**Arabidopsis thaliana rps4, Small ribosomal subunit protein uS4c**

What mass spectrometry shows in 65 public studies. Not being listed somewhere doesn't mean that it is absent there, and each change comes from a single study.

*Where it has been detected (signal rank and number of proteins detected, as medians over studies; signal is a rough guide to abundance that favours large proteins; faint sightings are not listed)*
• shoot; rank 230 of 4400 (5 studies, 76 to 720)
• rosette; rank 190 of 2500 (5 studies, 100 to 580)
• whole plant; rank 390 of 4600 (5 studies, 150 to 770)
• seedling (Arabidopsis thaliana with Actinacidiphila bryophytorum); rank 360 of 2400 (1 study)
• seedling; rank 460 of 3800 (17 studies, middle half 250 to 760)
• leaf; rank 390 of 2500 (15 studies, middle half 250 to 530)
• seedling (Arabidopsis thaliana with Actinacidiphila cocklensis); rank 400 of 2400 (1 study)
• seed; rank 1400 of 7800 (1 study)
• leaf epidermis (Arabidopsis thaliana with Fusarium graminearum); rank 1100 of 3600 (1 study)
• leaf epidermis; rank 1100 of 3700 (1 study)
• root; rank 2500 of 6600 (5 studies, 2200 to 4800)
• mature pollen; rank 1900 of 3700 (1 study)
• cell suspension culture; rank 2200 of 4800 (1 study)

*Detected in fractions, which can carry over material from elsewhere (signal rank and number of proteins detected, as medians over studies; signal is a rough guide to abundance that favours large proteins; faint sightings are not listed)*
• leaf, cell wall; rank 40 of 2300 (1 study)
• leaf, thylakoid membranes; rank 170 of 1100 (3 studies, 160 to 190)
• leaf nuclei, nuclear extract; rank 210 of 1600 (1 study)
• leaf, membranes; rank 280 of 2000 (2 studies, 220 to 340)
• cotyledon, soluble fraction; rank 360 of 1800 (1 study)
• leaf, chloroplasts; rank 320 of 1400 (1 study)
• shoot, thylakoids; rank 510 of 2600 (1 study)
• inflorescence, nuclei-enriched extract; rank 590 of 3200 (1 study)
• cell suspension culture, soluble fraction; rank 1400 of 6000 (1 study)

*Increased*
• 8 h high light vs normal light — leaves of 5-week-old Arabidopsis thaliana Col-0 plants — 1.6× (n=4)
• 48 h vs 26 h after imbibition — seeds of Arabidopsis thaliana Col-0 — 2.4× (n=3)
• clpc1 mutant vs wild type — seedlings of Arabidopsis thaliana Col-0 — 1.9× (n=3)
• 24 h white light vs 0 h (etiolated) — whole seedlings of Arabidopsis thaliana Col-0 grown 3 days in the dark — 5.2× (n=3)
• 48 h white light vs 0 h (etiolated) — whole seedlings of Arabidopsis thaliana Col-0 grown 3 days in the dark — 7.2× (n=3)
• 72 h white light vs 0 h (etiolated) — whole seedlings of Arabidopsis thaliana Col-0 grown 3 days in the dark — 10× (n=3)
• 96 h white light vs 0 h (etiolated) — whole seedlings of Arabidopsis thaliana Col-0 grown 3 days in the dark — 12× (n=3)
• 48 h phosphate resupply vs continued phosphate starvation — shoots of Arabidopsis thaliana seedlings — 2.6× (n=4)

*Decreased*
• iron deficiency vs control — rosette leaves of hydroponically grown Arabidopsis thaliana Col-0 plants — 2× (n=4)
• simultaneous copper and iron deficiency vs control — rosette leaves of hydroponically grown Arabidopsis thaliana Col-0 plants — 2× (n=4)
• Cvi-0 vs Col-0, imbibed seeds, monosomal fraction — seeds of Arabidopsis thaliana accession Cvi-0 vs seeds of Arabidopsis thaliana accession Col-0 — 11× (n=3)
• Cvi-0 vs Col-0, imbibed seeds, polysomal fraction — seeds of Arabidopsis thaliana accession Cvi-0 vs seeds of Arabidopsis thaliana accession Col-0 — 6.1× (n=3)
• bpg2-2 mutant vs wild type — 3-day-old Arabidopsis thaliana seedlings — 4.3× (n=3)
• heterozygous uS10c deletion vs wild type — 3-day-old Arabidopsis thaliana seedlings — 1.7× (n=3)
• bpg2 mutant with heterozygous uS10c deletion vs wild type — 3-day-old Arabidopsis thaliana seedlings — 8.8× (n=3)
• 150 mM NaCl for 2 days vs untreated, in Col-0 — seedlings of Arabidopsis thaliana Col-0 — 3.7× (n=3)
• lincomycin vs untreated, in Col-0 — 6-day-old Arabidopsis thaliana Col-0 seedlings — quantified only in Col-0 control (n=3)
• lincomycin vs untreated, in gun1-102 mutant — 6-day-old Arabidopsis thaliana gun1-102 mutant seedlings — quantified only in gun1 control (n=3)
• var1-1 mutant vs wild type, under cold stress at 12 °C — whole Arabidopsis thaliana plants — 2.9× (n=3)
• nitrogen starvation vs control with nitrogen, in atg5 knockout — Arabidopsis thaliana plants — 4.2× (n=4)
• nitrogen starvation vs control with nitrogen, in atg7 knockout — Arabidopsis thaliana plants — 4.1× (n=4)
• nitrogen starvation vs control with nitrogen, in atg8 nine-gene mutant — Arabidopsis thaliana plants — 2.9× (n=4)